Protein content of human Ishikawa endometrial adenocarcinoma cells (rows 1–436 of 3924)

Ishikawa cells come from a human endometrial adenocarcinoma and are widely used as a model of receptive endometrial luminal epithelium. The cells were transfected with either control or MYH10-targeting siRNA, lysed in RIPA buffer and digested for label-free proteomics. MYH10 encodes non-muscle myosin heavy chain IIB, a motor protein of the actin cytoskeleton involved in cell polarity, adhesion and migration. This page pools both conditions to describe what the cells contain overall.

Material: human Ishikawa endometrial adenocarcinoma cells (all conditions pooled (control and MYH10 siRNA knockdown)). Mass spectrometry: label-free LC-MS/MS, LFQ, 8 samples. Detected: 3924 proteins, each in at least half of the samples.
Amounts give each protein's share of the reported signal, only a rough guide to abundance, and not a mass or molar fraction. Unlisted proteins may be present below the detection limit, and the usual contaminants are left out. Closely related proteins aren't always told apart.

• GAPDH, Glyceraldehyde-3-phosphate dehydrogenase: 3.8%
• ACTG1, Actin, cytoplasmic 2: 3.4%
• ACTC1/ACTA1/ACTA2/…, Actin, alpha cardiac muscle 1: 2.7%
• TUBB4B, Tubulin beta-4B chain: 2%
• TUBA1B, Tubulin alpha-1B chain: 2%
• EEF1A1/EEF1A1P5, Elongation factor 1-alpha 1: 1.4%
• PKM, Pyruvate kinase PKM: 1.3%
• ENO1, Alpha-enolase: 1.2%
• KRT8, Keratin, type II cytoskeletal 8: 1.2%
• TPI1, Triosephosphate isomerase: 1.2%
• KRT18, Keratin, type I cytoskeletal 18: 1.1%
• H2BC5/H2BC9/H2BC15/…, Histone H2B type 1-D: 0.99%
• H1-4, Histone H1.4: 0.82%
• H2AC18/H2AC11/H2AC14/…, Histone H2A type 2-A: 0.81%
• PFN1, Profilin-1: 0.68%
• CSE1L, Exportin-2: 0.67%
• ALDOA, Fructose-bisphosphate aldolase A: 0.65%
• ANXA2/ANXA2P2, Annexin A2: 0.65%
• HSP90AA1, Heat shock protein HSP 90-alpha: 0.58%
• LDHA, L-lactate dehydrogenase A chain: 0.55%
• PGK1, Phosphoglycerate kinase 1: 0.54%
• TUBB, Tubulin beta chain: 0.52%
• RPS27A/UBC/UBB/…, Ubiquitin-ribosomal protein eS31 fusion protein: 0.5%
• PRDX2, Peroxiredoxin-2: 0.47%
• PPIA, Peptidyl-prolyl cis-trans isomerase A: 0.45%
• HMGB1/HMGB1P1, High mobility group protein B1: 0.4%
• CFL1, Cofilin-1: 0.38%
• PGAM1, Phosphoglycerate mutase 1: 0.37%
• HSPB1, Heat shock protein beta-1: 0.37%
• ANXA1, Annexin A1: 0.36%
• ANXA5, Annexin A5: 0.36%
• NPM1, Nucleophosmin: 0.34%
• HSPA8, Heat shock cognate 71 kDa protein: 0.34%
• HSP90B1, Endoplasmin: 0.33%
• H3C15, Histone H3.2: 0.32%
• NME2, Nucleoside diphosphate kinase B: 0.31%
• PRDX1, Peroxiredoxin-1: 0.29%
• LDHB, L-lactate dehydrogenase B chain: 0.29%
• CALR, Calreticulin: 0.28%
• GSTP1, Glutathione S-transferase P: 0.27%
• HSP90AB1, Heat shock protein HSP 90-beta: 0.27%
• EEF2, Elongation factor 2: 0.26%
• MYH9, Myosin-9: 0.25%
• GPI, Glucose-6-phosphate isomerase: 0.25%
• TKT, Transketolase: 0.25%
• ACTN4, Alpha-actinin-4: 0.25%
• YWHAZ, 14-3-3 protein zeta/delta: 0.25%
• SLC25A3, Solute carrier family 25 member 3: 0.24%
• KRT19, Keratin, type I cytoskeletal 19: 0.24%
• TUBB6, Tubulin beta-6 chain: 0.24%
• RPS13, Small ribosomal subunit protein uS15: 0.24%
• SLC2A1, Solute carrier family 2, facilitated glucose transporter member 1: 0.24%
• EIF5A/EIF5AL1, Eukaryotic translation initiation factor 5A-1: 0.23%
• SLC25A6, ADP/ATP translocase 3: 0.23%
• CANX, Calnexin: 0.23%
• HNRNPA1/HNRNPA1L3/HNRNPA1L2, Heterogeneous nuclear ribonucleoprotein A1: 0.22%
• SLC3A2, Amino acid transporter heavy chain SLC3A2: 0.22%
• PDIA3, Protein disulfide-isomerase A3: 0.22%
• ATP5F1B, ATP synthase F(1) complex subunit beta, mitochondrial: 0.21%
• HNRNPU, Heterogeneous nuclear ribonucleoprotein U: 0.21%
• EZR, Ezrin: 0.2%
• HNRNPK, Heterogeneous nuclear ribonucleoprotein K: 0.2%
• RPSA/RPSA2, Small ribosomal subunit protein uS2: 0.2%
• HNRNPA2B1, Heterogeneous nuclear ribonucleoproteins A2/B1: 0.19%
• MYL6, Myosin light polypeptide 6: 0.19%
• C1QBP, Complement component 1 Q subcomponent-binding protein, mitochondrial: 0.19%
• NCL, Nucleolin: 0.19%
• MDH2, Malate dehydrogenase, mitochondrial: 0.19%
• ALDOC, Fructose-bisphosphate aldolase C: 0.18%
• RAN, GTP-binding nuclear protein Ran: 0.18%
• RPS18, Small ribosomal subunit protein uS13: 0.17%
• FASN, Fatty acid synthase: 0.17%
• HMGN2, Non-histone chromosomal protein HMG-17: 0.17%
• PTBP1, Polypyrimidine tract-binding protein 1: 0.17%
• ANXA4, Annexin A4: 0.16%
• HNRNPH1, Heterogeneous nuclear ribonucleoprotein H: 0.16%
• HSPA5, Endoplasmic reticulum chaperone BiP: 0.16%
• RAB6A, Ras-related protein Rab-6A: 0.16%
• RPS7, Small ribosomal subunit protein eS7: 0.16%
• TUBB2B, Tubulin beta-2B chain: 0.15%
• H4C1, Histone H4: 0.15%
• ARF3/ARF1, ADP-ribosylation factor 3: 0.15%
• EIF4A1, Eukaryotic initiation factor 4A-I: 0.15%
• RAB1B/RAB1C, Ras-related protein Rab-1B: 0.15%
• FLNA, Filamin-A: 0.15%
• SET/SETSIP, Protein SET: 0.15%
• HSPE1, 10 kDa heat shock protein, mitochondrial: 0.15%
• MYL12B/MYL12A, Myosin regulatory light chain 12B: 0.15%
• HSPD1, 60 kDa heat shock protein, mitochondrial: 0.14%
• P4HB, Protein disulfide-isomerase: 0.14%
• XPO7, Exportin-7: 0.14%
• PDIA6, Protein disulfide-isomerase A6: 0.14%
• TMEM214, Transmembrane protein 214: 0.13%
• XPO1, Exportin-1: 0.13%
• CLTC, Clathrin heavy chain 1: 0.13%
• PRDX3, Thioredoxin-dependent peroxide reductase, mitochondrial: 0.13%
• EEF1G, Elongation factor 1-gamma: 0.13%
• RPS5, Small ribosomal subunit protein uS7: 0.13%
• XRCC5, X-ray repair cross-complementing protein 5: 0.12%
• HNRNPA0, Heterogeneous nuclear ribonucleoprotein A0: 0.12%
• PEBP1, Phosphatidylethanolamine-binding protein 1: 0.12%
• VDAC1, Non-selective voltage-gated ion channel VDAC1: 0.12%
• SPINT2, Kunitz-type protease inhibitor 2: 0.12%
• LCP1, Plastin-2: 0.12%
• SOD1, Superoxide dismutase [Cu-Zn]: 0.12%
• SLC25A5, ADP/ATP translocase 2: 0.12%
• RPS2, Small ribosomal subunit protein uS5: 0.12%
• MSN, Moesin: 0.12%
• TMPO, Lamina-associated polypeptide 2, isoform alpha: 0.12%
• RPS20, Small ribosomal subunit protein uS10: 0.12%
• SLC7A5, Large neutral amino acids transporter small subunit 1: 0.12%
• PCBP2, Poly(rC)-binding protein 2: 0.11%
• CRTAP, Cartilage-associated protein: 0.11%
• CCT3, T-complex protein 1 subunit gamma: 0.11%
• SF3A3, Splicing factor 3A subunit 3: 0.11%
• CYCS, Cytochrome c: 0.11%
• ATP5F1A, ATP synthase F(1) complex subunit alpha, mitochondrial: 0.11%
• RPLP0/RPLP0P6, Large ribosomal subunit protein uL10: 0.11%
• PPIB, Peptidyl-prolyl cis-trans isomerase B: 0.11%
• ATP13A1, Endoplasmic reticulum transmembrane helix translocase: 0.11%
• PTGES3, Prostaglandin E synthase 3: 0.11%
• RPS3A, Small ribosomal subunit protein eS1: 0.11%
• SUMO2, Small ubiquitin-related modifier 2: 0.11%
• ARHGDIA, Rho GDP-dissociation inhibitor 1: 0.11%
• DDX39A, ATP-dependent RNA helicase DDX39A: 0.1%
• RPL4, Large ribosomal subunit protein uL4: 0.1%
• LGALS1, Galectin-1: 0.1%
• YWHAE, 14-3-3 protein epsilon: 0.1%
• RPS3, Small ribosomal subunit protein uS3: 0.1%
• MIF, Macrophage migration inhibitory factor: 0.1%
• CS, Citrate synthase, mitochondrial: 0.1%
• UTRN, Utrophin: 0.1%
• RPS17, Small ribosomal subunit protein eS17: 0.1%
• RPL7, Large ribosomal subunit protein uL30: 0.1%
• MDH1, Malate dehydrogenase, cytoplasmic: 0.099%
• TPM3, Tropomyosin alpha-3 chain: 0.099%
• GANAB, Neutral alpha-glucosidase AB: 0.098%
• RACK1, Small ribosomal subunit protein RACK1: 0.098%
• RPS4X, Small ribosomal subunit protein eS4, X isoform: 0.098%
• RPL3, Large ribosomal subunit protein uL3: 0.097%
• YWHAB, 14-3-3 protein beta/alpha: 0.097%
• VCL, Vinculin: 0.096%
• VDAC2, Non-selective voltage-gated ion channel VDAC2: 0.096%
• SHMT2, Serine hydroxymethyltransferase, mitochondrial: 0.095%
• YBX1, Y-box-binding protein 1: 0.094%
• CRIP2, Cysteine-rich protein 2: 0.094%
• RPL10A, Large ribosomal subunit protein uL1: 0.093%
• CALM3/CALM2/CALM1, Calmodulin-3: 0.093%
• NQO1, NAD(P)H dehydrogenase [quinone] 1: 0.093%
• GDI2, Rab GDP dissociation inhibitor beta: 0.093%
• RPS26/RPS26P11, Small ribosomal subunit protein eS26: 0.092%
• RPL18, Large ribosomal subunit protein eL18: 0.092%
• RPL22, Large ribosomal subunit protein eL22: 0.092%
• RPL14, Large ribosomal subunit protein eL14: 0.092%
• ATL3, Atlastin-3: 0.092%
• UBA1, Ubiquitin-like modifier-activating enzyme 1: 0.091%
• PRDX6, Peroxiredoxin-6: 0.091%
• TXN, Thioredoxin: 0.091%
• H1-2, Histone H1.2: 0.091%
• NAP1L1, Nucleosome assembly protein 1-like 1: 0.09%
• ANP32A, Acidic leucine-rich nuclear phosphoprotein 32 family member A: 0.09%
• CKB, Creatine kinase B-type: 0.09%
• TPM4, Tropomyosin alpha-4 chain: 0.089%
• RPL6, Large ribosomal subunit protein eL6: 0.088%
• RAB11B, Ras-related protein Rab-11B: 0.087%
• VCP, Transitional endoplasmic reticulum ATPase: 0.087%
• RPL27, Large ribosomal subunit protein eL27: 0.087%
• RPL12, Large ribosomal subunit protein uL11: 0.086%
• GOT1, Aspartate aminotransferase, cytoplasmic: 0.086%
• PDIA4, Protein disulfide-isomerase A4: 0.085%
• H2BC3/H2BC21/H2BC17/…, Histone H2B type 1-B: 0.085%
• SERPINH1, Serpin H1: 0.085%
• HNRNPD, Heterogeneous nuclear ribonucleoprotein D0: 0.084%
• RPL11, Large ribosomal subunit protein uL5: 0.084%
• TALDO1, Transaldolase: 0.084%
• RPL8, Large ribosomal subunit protein uL2: 0.084%
• FKBP4, Peptidyl-prolyl cis-trans isomerase FKBP4: 0.084%
• RPS15, Small ribosomal subunit protein uS19: 0.084%
• PARK7, Parkinson disease protein 7: 0.084%
• RPL30, Large ribosomal subunit protein eL30: 0.083%
• RPL10, Large ribosomal subunit protein uL16: 0.083%
• SYNCRIP, Heterogeneous nuclear ribonucleoprotein Q: 0.082%
• TXNDC5, Thioredoxin domain-containing protein 5: 0.082%
• GSTCD, Glutathione S-transferase C-terminal domain-containing protein: 0.082%, found in 7 of 8
• RPS8, Small ribosomal subunit protein eS8: 0.081%
• PGD, 6-phosphogluconate dehydrogenase, decarboxylating: 0.081%
• RPL18A, Large ribosomal subunit protein eL20: 0.081%
• CCT4, T-complex protein 1 subunit delta: 0.081%
• RPL23, Large ribosomal subunit protein uL14: 0.081%
• RPS10/RPS10P5, Small ribosomal subunit protein eS10: 0.08%
• EEF1B2, Elongation factor 1-beta: 0.08%
• SERBP1, SERPINE1 mRNA-binding protein 1: 0.079%
• XRCC6, X-ray repair cross-complementing protein 6: 0.079%
• HNRNPM, Heterogeneous nuclear ribonucleoprotein M: 0.079%
• PTMA, Prothymosin alpha: 0.079%
• NUDT4/NUDT4B, Diphosphoinositol polyphosphate phosphohydrolase 2: 0.078%
• HNRNPA3, Heterogeneous nuclear ribonucleoprotein A3: 0.078%
• CLIC1, Chloride intracellular channel protein 1: 0.078%
• HSPA4, Heat shock 70 kDa protein 4: 0.077%
• MED27, Mediator of RNA polymerase II transcription subunit 27: 0.077%
• RPS16, Small ribosomal subunit protein uS9: 0.077%
• CBX3, Chromobox protein homolog 3: 0.076%
• MT-CO2, Cytochrome c oxidase subunit 2: 0.076%
• TMED10, Transmembrane emp24 domain-containing protein 10: 0.075%
• ANXA3, Annexin A3: 0.075%
• PAFAH1B2, Platelet-activating factor acetylhydrolase IB subunit alpha2: 0.075%
• ECHS1, Enoyl-CoA hydratase, mitochondrial: 0.075%
• RPL13, Large ribosomal subunit protein eL13: 0.075%
• BICD2, Protein bicaudal D homolog 2: 0.075%, found in 7 of 8
• SSR4, Translocon-associated protein subunit delta: 0.074%
• PCNA, Proliferating cell nuclear antigen: 0.073%
• RPL35A, Large ribosomal subunit protein eL33: 0.073%
• UBE2L3/UBE2L5, Ubiquitin-conjugating enzyme E2 L3: 0.073%
• CCT5, T-complex protein 1 subunit epsilon: 0.073%
• COX4I1, Cytochrome c oxidase subunit 4 isoform 1, mitochondrial: 0.072%
• RPS9, Small ribosomal subunit protein uS4: 0.072%
• S100A4, Protein S100-A4: 0.072%
• HSPA9, Stress-70 protein, mitochondrial: 0.072%
• RPL23A, Large ribosomal subunit protein uL23: 0.072%
• RPS11, Small ribosomal subunit protein uS17: 0.072%
• S100A10, Protein S100-A10: 0.071%
• RPL15, Large ribosomal subunit protein eL15: 0.071%
• SFPQ, Splicing factor, proline- and glutamine-rich: 0.07%
• EEF1D, Elongation factor 1-delta: 0.07%
• RPS14, Small ribosomal subunit protein uS11: 0.07%
• RPL13A, Large ribosomal subunit protein uL13: 0.07%
• CALU, Calumenin: 0.07%
• RPS19, Small ribosomal subunit protein eS19: 0.069%
• DLD, Dihydrolipoyl dehydrogenase, mitochondrial: 0.069%
• PSAT1, Phosphoserine aminotransferase: 0.069%
• SRP14, Signal recognition particle 14 kDa protein: 0.069%
• RPS15A, Small ribosomal subunit protein uS8: 0.069%
• AHNAK, Neuroblast differentiation-associated protein AHNAK: 0.068%
• RPL31, Large ribosomal subunit protein eL31: 0.068%
• RPL7A, Large ribosomal subunit protein eL8: 0.068%
• RPL5, Large ribosomal subunit protein uL18: 0.068%
• MATR3, Matrin-3: 0.068%
• RPS12, Small ribosomal subunit protein eS12: 0.068%
• RPS6, Small ribosomal subunit protein eS6: 0.068%
• NACA, Nascent polypeptide-associated complex subunit alpha, muscle-specific form: 0.067%
• BASP1, Brain acid soluble protein 1: 0.067%
• RPN1, Dolichyl-diphosphooligosaccharide--protein glycosyltransferase subunit 1: 0.067%
• G6PD, Glucose-6-phosphate 1-dehydrogenase: 0.067%
• NAP1L4, Nucleosome assembly protein 1-like 4: 0.066%
• RPL29, Large ribosomal subunit protein eL29: 0.066%
• RPN2, Dolichyl-diphosphooligosaccharide--protein glycosyltransferase subunit 2: 0.066%
• TUFM, Elongation factor Tu, mitochondrial: 0.065%
• RPL21, Large ribosomal subunit protein eL21: 0.065%
• RPS25, Small ribosomal subunit protein eS25: 0.064%
• RPL27A, Large ribosomal subunit protein uL15: 0.063%
• STIP1, Stress-induced-phosphoprotein 1: 0.063%
• TUBA4A, Tubulin alpha-4A chain: 0.062%
• RPL9, Large ribosomal subunit protein uL6: 0.062%
• STMN1, Stathmin: 0.062%
• NUBP2, Cytosolic Fe-S cluster assembly factor NUBP2: 0.062%
• PLEC, Plectin: 0.062%
• HINT1, Adenosine 5'-monophosphoramidase HINT1: 0.062%
• TPT1, Translationally-controlled tumor protein: 0.062%
• PHGDH, D-3-phosphoglycerate dehydrogenase: 0.061%
• PA2G4, Proliferation-associated protein 2G4: 0.061%
• RPS27, Small ribosomal subunit protein eS27: 0.06%
• RPL36, Large ribosomal subunit protein eL36: 0.06%
• RPL19, Large ribosomal subunit protein eL19: 0.06%
• PSMB1, Proteasome subunit beta type-1: 0.06%
• RPL34, Large ribosomal subunit protein eL34: 0.059%
• CCT8, T-complex protein 1 subunit theta: 0.059%
• PHB2, Prohibitin-2: 0.059%
• ATP1A1, Sodium/potassium-transporting ATPase subunit alpha-1: 0.059%
• PSMB6, Proteasome subunit beta type-6: 0.059%
• FUS, RNA-binding protein FUS: 0.059%
• RPL32, Large ribosomal subunit protein eL32: 0.059%
• CCT2, T-complex protein 1 subunit beta: 0.059%
• GSR, Glutathione reductase, mitochondrial: 0.058%
• SFN, 14-3-3 protein sigma: 0.058%
• PABPC1, Polyadenylate-binding protein 1: 0.058%
• GNB1, Guanine nucleotide-binding protein G(I)/G(S)/G(T) subunit beta-1: 0.058%
• ST13/ST13P5/ST13P4, Hsc70-interacting protein: 0.058%
• HNRNPAB, Heterogeneous nuclear ribonucleoprotein A/B: 0.057%
• CCT6A, T-complex protein 1 subunit zeta: 0.057%
• RPL24, Large ribosomal subunit protein eL24: 0.057%
• LMNB1, Lamin-B1: 0.057%
• RPL17, Large ribosomal subunit protein uL22: 0.057%
• HNRNPF, Heterogeneous nuclear ribonucleoprotein F: 0.056%
• THUMPD1, THUMP domain-containing protein 1: 0.056%
• TUBA1C, Tubulin alpha-1C chain: 0.056%
• AHCY, Adenosylhomocysteinase: 0.056%
• FKBP1A, Peptidyl-prolyl cis-trans isomerase FKBP1A: 0.056%
• RPL35, Large ribosomal subunit protein uL29: 0.056%
• LMNA, Prelamin-A/C: 0.055%
• CTSD, Cathepsin D: 0.055%
• PPP2R1A, Serine/threonine-protein phosphatase 2A 65 kDa regulatory subunit A alpha isoform: 0.055%
• ESYT1, Extended synaptotagmin-1: 0.055%
• TAGLN2, Transgelin-2: 0.055%
• INTS7, Integrator complex subunit 7: 0.055%, found in 6 of 8
• PSMA5, Proteasome subunit alpha type-5: 0.055%
• PPA1, Inorganic pyrophosphatase: 0.054%
• APEX1, DNA repair nuclease/redox regulator APEX1: 0.054%
• TUBA1A/TUBA3D/TUBA3C, Tubulin alpha-1A chain: 0.054%
• PAICS, Bifunctional phosphoribosylaminoimidazole carboxylase/phosphoribosylaminoimidazole succinocarboxamide synthetase: 0.054%
• CCT7, T-complex protein 1 subunit eta: 0.054%
• RTCB, RNA-splicing ligase RtcB homolog: 0.054%
• ATP6V0A1, V-type proton ATPase 116 kDa subunit a 1: 0.054%
• ILF2, Interleukin enhancer-binding factor 2: 0.054%
• TRIM28, Transcription intermediary factor 1-beta: 0.054%
• ANP32E, Acidic leucine-rich nuclear phosphoprotein 32 family member E: 0.054%
• ACTN1, Alpha-actinin-1: 0.053%
• TCP1, T-complex protein 1 subunit alpha: 0.053%
• KPNB1, Importin subunit beta-1: 0.053%
• SH3GL1, Endophilin-A2: 0.053%
• HSPA1A/HSPA1B, Heat shock 70 kDa protein 1A: 0.053%
• ACAT2, Acetyl-CoA acetyltransferase, cytosolic: 0.053%
• ACTR3, Actin-related protein 3: 0.053%
• PSMA2, Proteasome subunit alpha type-2: 0.052%
• NUTF2, Nuclear transport factor 2: 0.052%
• AHSA1, Activator of 90 kDa heat shock protein ATPase homolog 1: 0.052%
• RPS23, Small ribosomal subunit protein uS12: 0.051%
• ALDH3A1, Aldehyde dehydrogenase, dimeric NADP-preferring: 0.051%
• LRRC59, Leucine-rich repeat-containing protein 59: 0.051%
• SNRPD3, Small nuclear ribonucleoprotein Sm D3: 0.051%
• PSMA6, Proteasome subunit alpha type-6: 0.05%
• IDH1, Isocitrate dehydrogenase [NADP] cytoplasmic: 0.05%
• PRDX4, Peroxiredoxin-4: 0.05%
• RHOA, Transforming protein RhoA: 0.05%
• UQCRC1, Cytochrome b-c1 complex subunit 1, mitochondrial: 0.05%
• MYBBP1A, Myb-binding protein 1A: 0.049%
• PCBP1, Poly(rC)-binding protein 1: 0.049%
• PPP1R9A, Neurabin-1: 0.049%, found in 6 of 8
• DDOST, Dolichyl-diphosphooligosaccharide--protein glycosyltransferase 48 kDa subunit: 0.049%
• PPP1CA, Serine/threonine-protein phosphatase PP1-alpha catalytic subunit: 0.049%
• RAP1B/RAP1BL, Ras-related protein Rap-1b: 0.049%
• HNRNPL, Heterogeneous nuclear ribonucleoprotein L: 0.049%
• FEN1, Flap endonuclease 1: 0.049%
• PFKP, ATP-dependent 6-phosphofructokinase, platelet type: 0.049%
• HMGB3, High mobility group protein B3: 0.049%
• HNRNPR, Heterogeneous nuclear ribonucleoprotein R: 0.048%
• IQGAP1, Ras GTPase-activating-like protein IQGAP1: 0.048%
• SUB1, Activated RNA polymerase II transcriptional coactivator p15: 0.048%
• PATL1, Protein PAT1 homolog 1: 0.048%
• ARF4, ADP-ribosylation factor 4: 0.047%
• NONO, Non-POU domain-containing octamer-binding protein: 0.047%
• ESD, S-formylglutathione hydrolase: 0.047%
• RANBP1, Ran-specific GTPase-activating protein: 0.047%
• ALYREF, THO complex subunit 4: 0.047%
• H2AZ2/H2AZ1, Histone H2A.V: 0.047%
• PRKCSH, Glucosidase 2 subunit beta: 0.047%
• GOT2, Aspartate aminotransferase, mitochondrial: 0.047%
• HMGB2, High mobility group protein B2: 0.047%
• PHB1, Prohibitin 1: 0.047%
• SDHA, Succinate dehydrogenase [ubiquinone] flavoprotein subunit, mitochondrial: 0.046%
• HNRNPC, Heterogeneous nuclear ribonucleoproteins C1/C2: 0.046%
• AGR2, Anterior gradient protein 2 homolog: 0.046%
• RAB7A, Ras-related protein Rab-7a: 0.046%
• KPNA2, Importin subunit alpha-1: 0.046%
• MYH14, Myosin-14: 0.046%
• RPL37A, Large ribosomal subunit protein eL43: 0.046%
• CAP1, Adenylyl cyclase-associated protein 1: 0.046%
• EEA1, Early endosome antigen 1: 0.046%
• SRSF1, Serine/arginine-rich splicing factor 1: 0.046%
• DHX9, ATP-dependent RNA helicase A: 0.045%
• PRMT1, Protein arginine N-methyltransferase 1: 0.045%
• ERP29, Endoplasmic reticulum resident protein 29: 0.045%
• SRSF2, Serine/arginine-rich splicing factor 2: 0.045%
• SMARCC2, SWI/SNF complex subunit SMARCC2: 0.045%
• TAGLN, Transgelin: 0.044%
• COMT, Catechol O-methyltransferase: 0.044%
• LGALS3, Galectin-3: 0.044%
• PSMA7, Proteasome subunit alpha type-7: 0.044%
• MCU, Calcium uniporter protein, mitochondrial: 0.044%
• FABP5, Fatty acid-binding protein 5: 0.044%
• ANXA6, Annexin A6: 0.044%
• ILF3, Interleukin enhancer-binding factor 3: 0.044%
• KHDRBS1, KH domain-containing, RNA-binding, signal transduction-associated protein 1: 0.044%
• CACYBP, Calcyclin-binding protein: 0.044%
• CAPN1, Calpain-1 catalytic subunit: 0.043%
• EPHX1, Epoxide hydrolase 1: 0.043%
• PSMA1, Proteasome subunit alpha type-1: 0.043%
• CDC42, Cell division control protein 42 homolog: 0.043%
• HADHB, Trifunctional enzyme subunit beta, mitochondrial: 0.042%
• SURF4, Surfeit locus protein 4: 0.042%
• RPL26, Large ribosomal subunit protein uL24: 0.042%
• SLC25A11, Mitochondrial 2-oxoglutarate/malate carrier protein: 0.042%
• HSD17B10, 3-hydroxyacyl-CoA dehydrogenase type-2: 0.042%
• EPCAM, Epithelial cell adhesion molecule: 0.042%
• ANP32B, Acidic leucine-rich nuclear phosphoprotein 32 family member B: 0.042%
• RPL28, Large ribosomal subunit protein eL28: 0.042%
• SSR1, Translocon-associated protein subunit alpha: 0.042%
• HNRNPH3, Heterogeneous nuclear ribonucleoprotein H3: 0.042%
• CD9, CD9 antigen: 0.042%
• HDGF, Hepatoma-derived growth factor: 0.042%
• ENOPH1, Enolase-phosphatase E1: 0.041%
• FDPS, Farnesyl pyrophosphate synthase: 0.041%
• SNRPD1, Small nuclear ribonucleoprotein Sm D1: 0.041%
• LETM1, Mitochondrial proton/calcium exchanger protein: 0.041%
• TFRC, Transferrin receptor protein 1: 0.041%
• PDXK, Pyridoxal kinase: 0.041%
• HARS1, Histidine--tRNA ligase, cytoplasmic: 0.041%
• ASS1, Argininosuccinate synthase: 0.041%
• HADHA, Trifunctional enzyme subunit alpha, mitochondrial: 0.041%
• RAB1A, Ras-related protein Rab-1A: 0.04%
• RNPEP, Aminopeptidase B: 0.04%
• CTNNB1, Catenin beta-1: 0.04%
• RBBP4, Histone-binding protein RBBP4: 0.04%
• OAT, Ornithine aminotransferase, mitochondrial: 0.04%
• RPLP2, Large ribosomal subunit protein P2: 0.04%
• RAB10, Ras-related protein Rab-10: 0.04%
• CBR1, Carbonyl reductase [NADPH] 1: 0.04%
• RPS24, Small ribosomal subunit protein eS24: 0.04%
• TLN1, Talin-1: 0.04%
• CDC37, Hsp90 co-chaperone Cdc37: 0.039%
• CBX5, Chromobox protein homolog 5: 0.039%
• ERO1A, ERO1-like protein alpha: 0.039%
• NARS1, Asparagine--tRNA ligase, cytoplasmic: 0.039%
• FKBP3, Peptidyl-prolyl cis-trans isomerase FKBP3: 0.039%
• ADH5, Alcohol dehydrogenase class-3: 0.039%
• IPO5, Importin-5: 0.038%
• CPNE1, Copine-1: 0.038%
• ACO2, Aconitate hydratase, mitochondrial: 0.038%
• RTN4, Reticulon-4: 0.038%
• HSP90AB2P, Putative heat shock protein HSP 90-beta 2: 0.038%
• BSG, Basigin: 0.037%
• DARS1, Aspartate--tRNA ligase, cytoplasmic: 0.037%
• DSTN, Destrin: 0.037%
• DDX1, ATP-dependent RNA helicase DDX1: 0.037%
• UBE2N/UBE2NL, Ubiquitin-conjugating enzyme E2 N: 0.037%
• KHSRP, Far upstream element-binding protein 2: 0.037%
• U2AF2, Splicing factor U2AF 65 kDa subunit: 0.037%
• CAPZB, F-actin-capping protein subunit beta: 0.037%
• GLO1, Lactoylglutathione lyase: 0.037%
• RPS21, Small ribosomal subunit protein eS21: 0.037%
• VDAC3, Non-selective voltage-gated ion channel VDAC3: 0.036%
• TMED2, Transmembrane emp24 domain-containing protein 2: 0.036%
• CNPY2, Protein canopy homolog 2: 0.036%
• BTF3, Transcription factor BTF3: 0.036%
• IDH2, Isocitrate dehydrogenase [NADP], mitochondrial: 0.036%
• PRPF19, Pre-mRNA-processing factor 19: 0.036%
• NDRG1, Protein NDRG1: 0.036%

Glycolytic enzymes (GAPDH, PKM, ENO1, TPI1, ALDOA, LDHA, PGK1), cytoplasmic actin, tubulins and histones make up the most abundant proteins, as expected for a rapidly growing cultured line. Keratins 8 and 18, the characteristic pair of simple glandular epithelia, rank high, which fits an endometrial epithelial origin.